Peroxiredoxin-5 (A0A9L0TGT9) in Equus caballus

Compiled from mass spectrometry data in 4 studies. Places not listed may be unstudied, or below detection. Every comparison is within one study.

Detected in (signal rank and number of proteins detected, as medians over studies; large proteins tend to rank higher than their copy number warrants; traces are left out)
  sperm: no. 16 of 190 (2 studies, 16 to 17)
  yolk sac fluid: no. 120 of 660 (1 study)
  seminal plasma: no. 360 of 550 (1 study)